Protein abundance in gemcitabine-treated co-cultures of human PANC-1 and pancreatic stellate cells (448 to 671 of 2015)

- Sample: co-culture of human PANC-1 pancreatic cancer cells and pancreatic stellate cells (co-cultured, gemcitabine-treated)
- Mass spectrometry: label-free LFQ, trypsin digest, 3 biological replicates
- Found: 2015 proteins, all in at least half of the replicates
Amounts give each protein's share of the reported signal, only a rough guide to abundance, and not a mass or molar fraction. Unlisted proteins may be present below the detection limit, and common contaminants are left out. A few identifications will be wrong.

| rank | symbol | name | share (ppm) | seen in |
| --- | --- | --- | --- | --- |
| 448 | COX17 | Cytochrome c oxidase copper chaperone | 470 | 3/3 |
| 449 | RPS13 | Small ribosomal subunit protein uS15 | 470 | 3/3 |
| 450 | CAVIN1 | Caveolae-associated protein 1 | 460 | 3/3 |
| 451 | GCN1 | Stalled ribosome sensor GCN1 | 460 | 3/3 |
| 452 | ETFB | Electron transfer flavoprotein subunit beta | 460 | 3/3 |
| 453 | SCRN1 | Secernin-1 | 460 | 3/3 |
| 454 | MTPN | Myotrophin | 460 | 3/3 |
| 455 | RDX | Radixin | 460 | 3/3 |
| 456 | RPL22/RPL22L1 | Large ribosomal subunit protein eL22 | 460 | 3/3 |
| 457 | RPS15 | Small ribosomal subunit protein uS19 | 460 | 3/3 |
| 458 | EIF3D | Eukaryotic translation initiation factor 3 subunit D | 460 | 3/3 |
| 459 | EDF1 | Endothelial differentiation-related factor 1 | 460 | 3/3 |
| 460 | BZW2 | eIF5-mimic protein 1 | 460 | 3/3 |
| 461 | ATOX1 | Copper transport protein ATOX1 | 460 | 3/3 |
| 462 | PALLD | Palladin | 460 | 3/3 |
| 463 | PDLIM5 | PDZ and LIM domain protein 5 | 460 | 3/3 |
| 464 | SERPINB2 | Plasminogen activator inhibitor 2 | 450 | 3/3 |
| 465 | FBL | rRNA 2'-O-methyltransferase fibrillarin | 450 | 3/3 |
| 466 | MANF | Mesencephalic astrocyte-derived neurotrophic factor | 450 | 3/3 |
| 467 | ERP29 | Endoplasmic reticulum resident protein 29 | 450 | 3/3 |
| 468 | SNRPD1 | Small nuclear ribonucleoprotein Sm D1 | 450 | 3/3 |
| 469 | NUCKS1 | Nuclear ubiquitous casein and cyclin-dependent kinase substrate 1 | 450 | 3/3 |
| 470 | COX6B1 | Cytochrome c oxidase subunit 6B1 | 450 | 3/3 |
| 471 | HSD17B10 | 3-hydroxyacyl-CoA dehydrogenase type-2 | 450 | 3/3 |
| 472 | TGM2 | Protein-glutamine gamma-glutamyltransferase 2 | 440 | 3/3 |
| 473 | SNRPF | Small nuclear ribonucleoprotein F | 440 | 3/3 |
| 474 | CDC37 | Hsp90 co-chaperone Cdc37 | 440 | 3/3 |
| 475 | DDX17 | Probable ATP-dependent RNA helicase DDX17 | 440 | 3/3 |
| 476 | SERPINB6 | Serpin B6 | 440 | 3/3 |
| 477 | HYOU1 | Hypoxia up-regulated protein 1 | 440 | 3/3 |
| 478 | ACAT2 | Acetyl-CoA acetyltransferase, cytosolic | 430 | 3/3 |
| 479 | CBX3 | Chromobox protein homolog 3 | 430 | 3/3 |
| 480 | AARS1 | Alanine--tRNA ligase, cytoplasmic | 430 | 3/3 |
| 481 | PSMC5 | 26S proteasome regulatory subunit 8 | 430 | 3/3 |
| 482 | SARS1 | Serine--tRNA ligase, cytoplasmic | 430 | 3/3 |
| 483 | ARPC2 | Actin-related protein 2/3 complex subunit 2 | 430 | 3/3 |
| 484 | SRP9 | Signal recognition particle 9 kDa protein | 430 | 3/3 |
| 485 | MCTS1/MCTS2 | Malignant T-cell-amplified sequence 1 | 430 | 3/3 |
| 486 | DBNL | Drebrin-like protein | 430 | 3/3 |
| 487 | PFDN5 | Prefoldin subunit 5 | 430 | 3/3 |
| 488 | HNRNPA0 | Heterogeneous nuclear ribonucleoprotein A0 | 420 | 3/3 |
| 489 | PSMC1 | 26S proteasome regulatory subunit 4 | 420 | 3/3 |
| 490 | AK1 | Adenylate kinase isoenzyme 1 | 420 | 3/3 |
| 491 | TMA7 | Translation machinery-associated protein 7 | 420 | 3/3 |
| 492 | SPTAN1 | Spectrin alpha chain, non-erythrocytic 1 | 420 | 3/3 |
| 493 | AIMP1 | Aminoacyl tRNA synthase complex-interacting multifunctional protein 1 | 420 | 3/3 |
| 494 | DTYMK | Thymidylate kinase | 420 | 3/3 |
| 495 | CAPZA2 | F-actin-capping protein subunit alpha-2 | 420 | 3/3 |
| 496 | PARP1 | Poly [ADP-ribose] polymerase 1 | 420 | 3/3 |
| 497 | EIF4G2 | Eukaryotic translation initiation factor 4 gamma 2 | 420 | 3/3 |
| 498 | RPS17 | Small ribosomal subunit protein eS17 | 420 | 3/3 |
| 499 | RPS19 | Small ribosomal subunit protein eS19 | 420 | 3/3 |
| 500 | RAB11B/RAB11A | Ras-related protein Rab-11B | 420 | 3/3 |
| 501 | ANXA4 | Annexin A4 | 410 | 3/3 |
| 502 | ACTR1A | Alpha-centractin | 410 | 3/3 |
| 503 | CDK1 | Cyclin-dependent kinase 1 | 410 | 3/3 |
| 504 | UBE2I | SUMO-conjugating enzyme UBC9 | 410 | 3/3 |
| 505 | PDCD5 | Programmed cell death protein 5 | 410 | 3/3 |
| 506 | SF3B2 | Splicing factor 3B subunit 2 | 410 | 3/3 |
| 507 | PSMB6 | Proteasome subunit beta type-6 | 410 | 3/3 |
| 508 | AP2B1 | AP-2 complex subunit beta | 410 | 3/3 |
| 509 | EIF3E | Eukaryotic translation initiation factor 3 subunit E | 410 | 3/3 |
| 510 | RPL27A | Large ribosomal subunit protein uL15 | 410 | 3/3 |
| 511 | ACO2 | Aconitate hydratase, mitochondrial | 410 | 3/3 |
| 512 | EIF1 | Eukaryotic translation initiation factor 1 | 410 | 3/3 |
| 513 | PDCD6IP | Programmed cell death 6-interacting protein | 410 | 3/3 |
| 514 | CAV1 | Caveolin-1 | 410 | 3/3 |
| 515 | CCAR2 | Cell cycle and apoptosis regulator protein 2 | 400 | 3/3 |
| 516 | RAB6A | Ras-related protein Rab-6A | 400 | 3/3 |
| 517 | PHGDH | D-3-phosphoglycerate dehydrogenase | 400 | 3/3 |
| 518 | TXNL1 | Thioredoxin-like protein 1 | 400 | 3/3 |
| 519 | PSMD1 | 26S proteasome non-ATPase regulatory subunit 1 | 400 | 3/3 |
| 520 | CLTB | Clathrin light chain B | 400 | 3/3 |
| 521 | RPLP0/RPLP0P6 | Large ribosomal subunit protein uL10 | 400 | 3/3 |
| 522 | NAXE | NAD(P)H-hydrate epimerase | 400 | 3/3 |
| 523 | RAD23B | UV excision repair protein RAD23 homolog B | 400 | 3/3 |
| 524 | PPP1R14A | Protein phosphatase 1 regulatory subunit 14A | 400 | 3/3 |
| 525 | CBR1 | Carbonyl reductase [NADPH] 1 | 400 | 3/3 |
| 526 | GOLGA4 | Golgin subfamily A member 4 | 400 | 3/3 |
| 527 | RPS6 | Small ribosomal subunit protein eS6 | 400 | 3/3 |
| 528 | SBDS | Ribosome maturation protein SBDS | 400 | 3/3 |
| 529 | PFDN2 | Prefoldin subunit 2 | 390 | 3/3 |
| 530 | B2M | Beta-2-microglobulin | 390 | 3/3 |
| 531 | RPS20 | Small ribosomal subunit protein uS10 | 390 | 3/3 |
| 532 | CAND1 | Cullin-associated NEDD8-dissociated protein 1 | 390 | 3/3 |
| 533 | ROCK2 | Rho-associated protein kinase 2 | 390 | 3/3 |
| 534 | RPS5 | Small ribosomal subunit protein uS7 | 390 | 3/3 |
| 535 | BOLA2 | BolA-like protein 2 | 390 | 3/3 |
| 536 | TCEA1 | Transcription elongation factor A protein 1 | 390 | 3/3 |
| 537 | CMPK1 | UMP-CMP kinase | 390 | 3/3 |
| 538 | ARCN1 | Coatomer subunit delta | 390 | 3/3 |
| 539 | SCP2 | Sterol carrier protein 2 | 380 | 3/3 |
| 540 | RPS4X | Small ribosomal subunit protein eS4, X isoform | 380 | 3/3 |
| 541 | SQSTM1 | Sequestosome-1 | 380 | 3/3 |
| 542 | PSMC2 | 26S proteasome regulatory subunit 7 | 380 | 3/3 |
| 543 | KARS1 | Lysine--tRNA ligase | 380 | 3/3 |
| 544 | DAP | Death-associated protein 1 | 380 | 3/3 |
| 545 | GFPT1 | Glutamine--fructose-6-phosphate aminotransferase [isomerizing] 1 | 380 | 3/3 |
| 546 | FXR1 | RNA-binding protein FXR1 | 380 | 3/3 |
| 547 | PLOD2 | Procollagen-lysine,2-oxoglutarate 5-dioxygenase 2 | 380 | 3/3 |
| 548 | APRT | Adenine phosphoribosyltransferase | 380 | 3/3 |
| 549 | ETF1 | Eukaryotic peptide chain release factor subunit 1 | 380 | 3/3 |
| 550 | PSMD11 | 26S proteasome non-ATPase regulatory subunit 11 | 370 | 3/3 |
| 551 | SNX3 | Sorting nexin-3 | 370 | 3/3 |
| 552 | PSMC6 | 26S proteasome regulatory subunit 10B | 370 | 3/3 |
| 553 | BAG3 | BAG family molecular chaperone regulator 3 | 370 | 3/3 |
| 554 | PSMD7 | 26S proteasome non-ATPase regulatory subunit 7 | 370 | 3/3 |
| 555 | ANP32E | Acidic leucine-rich nuclear phosphoprotein 32 family member E | 370 | 3/3 |
| 556 | RPS9 | Small ribosomal subunit protein uS4 | 370 | 3/3 |
| 557 | NEDD8 | Ubiquitin-like protein NEDD8 | 370 | 3/3 |
| 558 | TNPO1 | Transportin-1 | 370 | 3/3 |
| 559 | TMOD3 | Tropomodulin-3 | 370 | 3/3 |
| 560 | TNFAIP2 | Tumor necrosis factor alpha-induced protein 2 | 360 | 2/3 |
| 561 | SNRPC | U1 small nuclear ribonucleoprotein C | 360 | 3/3 |
| 562 | MAP1B | Microtubule-associated protein 1B | 360 | 3/3 |
| 563 | RPL26/RPL26L1 | Large ribosomal subunit protein uL24 | 360 | 3/3 |
| 564 | EIF3F | Eukaryotic translation initiation factor 3 subunit F | 360 | 3/3 |
| 565 | RAB1A | Ras-related protein Rab-1A | 360 | 3/3 |
| 566 | SND1 | Staphylococcal nuclease domain-containing protein 1 | 360 | 3/3 |
| 567 | CNN1 | Calponin-1 | 360 | 3/3 |
| 568 | DUT | Deoxyuridine 5'-triphosphate nucleotidohydrolase, mitochondrial | 360 | 3/3 |
| 569 | BZW1 | eIF5-mimic protein 2 | 360 | 3/3 |
| 570 | EIF5 | Eukaryotic translation initiation factor 5 | 360 | 3/3 |
| 571 | EIF3K | Eukaryotic translation initiation factor 3 subunit K | 360 | 3/3 |
| 572 | USP5 | Ubiquitin carboxyl-terminal hydrolase 5 | 360 | 3/3 |
| 573 | CSRP2 | Cysteine and glycine-rich protein 2 | 360 | 3/3 |
| 574 | CAT | Catalase | 360 | 3/3 |
| 575 | UGP2 | UTP--glucose-1-phosphate uridylyltransferase | 350 | 3/3 |
| 576 | RPL19 | Large ribosomal subunit protein eL19 | 350 | 3/3 |
| 577 | PSMD6 | 26S proteasome non-ATPase regulatory subunit 6 | 350 | 3/3 |
| 578 | DCTN2 | Dynactin subunit 2 | 350 | 3/3 |
| 579 | RPL6 | Large ribosomal subunit protein eL6 | 350 | 3/3 |
| 580 | RRBP1 | Ribosome-binding protein 1 | 350 | 3/3 |
| 581 | RPS11 | Small ribosomal subunit protein uS17 | 350 | 3/3 |
| 582 | VPS29 | Vacuolar protein sorting-associated protein 29 | 350 | 3/3 |
| 583 | DNAJC8 | DnaJ homolog subfamily C member 8 | 350 | 3/3 |
| 584 | PRKAR1A | cAMP-dependent protein kinase type I-alpha regulatory subunit | 350 | 3/3 |
| 585 | LIMA1 | LIM domain and actin-binding protein 1 | 350 | 3/3 |
| 586 | RAP1B/RAP1BL/RAP1A | Ras-related protein Rap-1b | 350 | 3/3 |
| 587 | PMM2 | Phosphomannomutase 2 | 350 | 3/3 |
| 588 | USO1 | General vesicular transport factor p115 | 350 | 3/3 |
| 589 | SRI | Sorcin | 350 | 3/3 |
| 590 | SRP14 | Signal recognition particle 14 kDa protein | 350 | 3/3 |
| 591 | DPP3 | Dipeptidyl peptidase 3 | 350 | 3/3 |
| 592 | WARS1 | Tryptophan--tRNA ligase, cytoplasmic | 350 | 3/3 |
| 593 | AIMP2 | Aminoacyl tRNA synthase complex-interacting multifunctional protein 2 | 340 | 3/3 |
| 594 | GOT2 | Aspartate aminotransferase, mitochondrial | 340 | 3/3 |
| 595 | PGM3 | Phosphoacetylglucosamine mutase | 340 | 3/3 |
| 596 | ENAH | Protein enabled homolog | 340 | 3/3 |
| 597 | PXN | Paxillin | 340 | 3/3 |
| 598 | FHL1 | Four and a half LIM domains protein 1 | 340 | 3/3 |
| 599 | IDE | Insulin-degrading enzyme | 340 | 3/3 |
| 600 | SAE1 | SUMO-activating enzyme subunit 1 | 340 | 3/3 |
| 601 | PBDC1 | Protein PBDC1 | 340 | 3/3 |
| 602 | RACK1 | Small ribosomal subunit protein RACK1 | 340 | 3/3 |
| 603 | GSTM2 | Glutathione S-transferase Mu 2 | 340 | 3/3 |
| 604 | TUBB6 | Tubulin beta-6 chain | 340 | 3/3 |
| 605 | RTCB | RNA-splicing ligase RtcB homolog | 340 | 3/3 |
| 606 | MYO1C | Unconventional myosin-Ic | 340 | 3/3 |
| 607 | ADK | Adenosine kinase | 340 | 3/3 |
| 608 | UAP1 | UDP-N-acetylhexosamine pyrophosphorylase | 340 | 3/3 |
| 609 | LAP3 | Cytosol aminopeptidase | 340 | 3/3 |
| 610 | TUBB2A/TUBB2B | Tubulin beta-2A chain | 340 | 3/3 |
| 611 | STAT3 | Signal transducer and activator of transcription 3 | 340 | 3/3 |
| 612 | GLOD4 | Glyoxalase domain-containing protein 4 | 330 | 3/3 |
| 613 | CNPY2 | Protein canopy homolog 2 | 330 | 3/3 |
| 614 | PITPNB | Phosphatidylinositol transfer protein beta isoform | 330 | 3/3 |
| 615 | KPNA4 | Importin subunit alpha-3 | 330 | 3/3 |
| 616 | ARF1/ARF3 | ADP-ribosylation factor 1 | 330 | 3/3 |
| 617 | ALDH1A3 | Retinaldehyde dehydrogenase 3 | 330 | 3/3 |
| 618 | S100A13 | Protein S100-A13 | 330 | 2/3 |
| 619 | RPL32 | Large ribosomal subunit protein eL32 | 330 | 3/3 |
| 620 | SF1 | Splicing factor 1 | 330 | 3/3 |
| 621 | SWAP70 | Switch-associated protein 70 | 330 | 3/3 |
| 622 | P4HA1 | Prolyl 4-hydroxylase subunit alpha-1 | 330 | 3/3 |
| 623 | FAM50A | Protein FAM50A | 330 | 3/3 |
| 624 | AKT2 | RAC-beta serine/threonine-protein kinase | 330 | 3/3 |
| 625 | RPA2 | Replication protein A 32 kDa subunit | 320 | 3/3 |
| 626 | DARS1 | Aspartate--tRNA ligase, cytoplasmic | 320 | 3/3 |
| 627 | RPS14 | Small ribosomal subunit protein uS11 | 320 | 3/3 |
| 628 | GOT1 | Aspartate aminotransferase, cytoplasmic | 320 | 3/3 |
| 629 | NAMPT | Nicotinamide phosphoribosyltransferase | 320 | 3/3 |
| 630 | IPO5 | Importin-5 | 320 | 3/3 |
| 631 | BCAP31 | B-cell receptor-associated protein 31 | 320 | 3/3 |
| 632 | VPS35 | Vacuolar protein sorting-associated protein 35 | 320 | 3/3 |
| 633 | NCAPG | Condensin complex subunit 3 | 320 | 3/3 |
| 634 | FTH1 | Ferritin heavy chain | 320 | 3/3 |
| 635 | DDX1 | ATP-dependent RNA helicase DDX1 | 320 | 3/3 |
| 636 | PFN2 | Profilin-2 | 320 | 3/3 |
| 637 | XPO1 | Exportin-1 | 320 | 3/3 |
| 638 | NANS | N-acetylneuraminate-9-phosphate synthase | 320 | 3/3 |
| 639 | SERBP1 | SERPINE1 mRNA-binding protein 1 | 320 | 3/3 |
| 640 | CAST | Calpastatin | 320 | 3/3 |
| 641 | RTN4 | Reticulon-4 | 320 | 3/3 |
| 642 | PABPC1/PABPC3 | Polyadenylate-binding protein 1 | 320 | 3/3 |
| 643 | ERO1A | ERO1-like protein alpha | 320 | 3/3 |
| 644 | MYH14 | Myosin-14 | 320 | 3/3 |
| 645 | ALYREF | THO complex subunit 4 | 320 | 3/3 |
| 646 | TRMT112 | Multifunctional methyltransferase subunit TRM112-like protein | 320 | 3/3 |
| 647 | SMAP | Small acidic protein | 310 | 3/3 |
| 648 | SUMO1/SUMO1P1 | Small ubiquitin-related modifier 1 | 310 | 3/3 |
| 649 | LUC7L2 | Putative RNA-binding protein Luc7-like 2 | 310 | 3/3 |
| 650 | PSMD4 | 26S proteasome non-ATPase regulatory subunit 4 | 310 | 3/3 |
| 651 | UBXN1 | UBX domain-containing protein 1 | 310 | 3/3 |
| 652 | DAZAP1 | DAZ-associated protein 1 | 310 | 3/3 |
| 653 | QARS1 | Glutamine--tRNA ligase | 310 | 3/3 |
| 654 | HDLBP | Vigilin | 310 | 3/3 |
| 655 | ALDH1B1 | Aldehyde dehydrogenase X, mitochondrial | 310 | 3/3 |
| 656 | SNRNP70 | U1 small nuclear ribonucleoprotein 70 kDa | 310 | 3/3 |
| 657 | UBE2K | Ubiquitin-conjugating enzyme E2 K | 310 | 3/3 |
| 658 | RPSA | Small ribosomal subunit protein uS2 | 310 | 3/3 |
| 659 | IDH1 | Isocitrate dehydrogenase [NADP] cytoplasmic | 310 | 3/3 |
| 660 | EIF3L | Eukaryotic translation initiation factor 3 subunit L | 310 | 3/3 |
| 661 | PDXK | Pyridoxal kinase | 310 | 3/3 |
| 662 | EIF4E | Eukaryotic translation initiation factor 4E | 310 | 3/3 |
| 663 | NIT2 | Omega-amidase NIT2 | 310 | 3/3 |
| 664 | SNRPE | Small nuclear ribonucleoprotein E | 310 | 3/3 |
| 665 | BTF3L4 | Transcription factor BTF3 homolog 4 | 310 | 3/3 |
| 666 | HADHB | Trifunctional enzyme subunit beta, mitochondrial | 300 | 3/3 |
| 667 | MARCKSL1 | MARCKS-related protein | 300 | 3/3 |
| 668 | FKBP9 | Peptidyl-prolyl cis-trans isomerase FKBP9 | 300 | 3/3 |
| 669 | NIPSNAP1 | Protein NipSnap homolog 1 | 300 | 3/3 |
| 670 | ABCF1 | ATP-binding cassette sub-family F member 1 | 300 | 3/3 |
| 671 | LRRFIP1 | Leucine-rich repeat flightless-interacting protein 1 | 300 | 3/3 |